## Negative-mode metabolites in caecal contents of germ-free mice [1-117 of 235]

Caecal contents were collected from unstressed adult male C57BL/6J mice raised in germ-free isolators, which therefore lack a gut microbiota. They ate autoclaved standard chow. The extract was profiled by untargeted reversed-phase LC-MS/MS in negative ion mode.

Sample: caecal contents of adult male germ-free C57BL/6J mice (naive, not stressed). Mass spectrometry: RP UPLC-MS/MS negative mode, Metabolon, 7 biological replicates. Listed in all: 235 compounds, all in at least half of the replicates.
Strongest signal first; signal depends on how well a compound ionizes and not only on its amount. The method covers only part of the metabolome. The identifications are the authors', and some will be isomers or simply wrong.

Linoleic acid
Palmitic acid
Oleic acid or Vaccenic acid
Stearic acid
FA 18:3
Raffinose
Tauromuricholic acid
Arachidonic acid
1-Kestose
FA 20:1
Taurocholic acid
Daidzein sulfate
Genistein sulfate (tentative)
FA 20:0
Behenic acid (tentative)
Digalactosylglycerol (tentative)
Palmitoleic acid
Valine
Myristic acid
13-HODE or 9-HODE
FA 17:0
Ferulic acid 4-sulfate
Pentadecanoic acid
FA 22:1
Citric acid
Histidine
Linoleoyl ethanolamide
Soyasaponin I
1,1-Kestotetraose
2-Hydroxynervonic acid (tentative)
Octadecanedioic acid
2-Hydroxybehenic acid
FA 20:3
2-Hydroxyarachidic acid (tentative)
Oxalic acid
Taurochenodeoxycholic acid sulfate
MG 16:0
Glycitein sulfate
LPE P-16:0 (tentative)
12(13)-EpOME
Pyroglutamic acid
DHA
Azelaic acid
Soyasaponin II
12,13-DiHOME
FA 20:2
2-Hydroxypalmitic acid
Nonadecanoic acid
Malic acid
FA 12:0
Uridine
LPS 18:0 (tentative)
2-Hydroxysebacic acid
Butyric acid or Isobutyric acid
Genistein glucuronide (tentative)
Glycerol
4-Pyridoxic acid
N-Acetylmethionine
MG 18:2
Guanosine
Thymidine
18-Methylnonadecanoic acid
Phytic acid
FA 8:0
FA 22:4 [detected in 6 of 7]
FA 17:1
Taurochenodeoxycholic acid
Daidzein 7-O-glucuronide
MG 18:1
LPI 16:0
Vanillin sulfate
Sulfate (tentative)
LPI 18:0
Vanilloylglycine
Octadecenedioic acid
Nervonic acid (tentative)
FA 14:1
FA 19:1
4-Methyl-2-oxopentanoic acid
EPA
16-Hydroxypalmitic acid
Tauroursodeoxycholic acid
Uric acid
FA 16:2
2-Hydroxystearic acid
FA 10:0
Pyrraline
FA 6:0
N-Acetylthreonine
Hexose diphosphate
Genistein
FA 22:5
FA 14:2 (tentative)
2'-Deoxyinosine
LPA 18:2 (tentative)
LPE 18:0 (tentative)
Daidzein
Pseudouridine
Deoxyguanosine
Soyasaponin III
FA 19:0
9,10-DiHOME
Ferulylglycine
MGMG 18:2 (tentative)
DGMG 18:2 (tentative)
LPA 16:0
Glycitein glucuronide (tentative)
3-Methyl-2-oxopentanoic acid
DGMG 16:0 (tentative)
FA 7:0
Benzoic acid
FA 15:0
Ferulic acid
LPG 16:0 (tentative)
Taurocholenate sulfate (tentative)
FA 22:2
Sebacic acid

Taurine-conjugated primary bile acids such as tauromuricholic and taurocholic acid rank high, and deoxycholic acid is not detected, which fits the absence of bacterial deconjugation and 7α-dehydroxylation. Undigested dietary oligosaccharides, raffinose and 1-kestose, are among the leading compounds, and butyrate (or isobutyrate) has a low share. Soy isoflavone conjugates such as daidzein sulfate and genistein sulfate also rank high.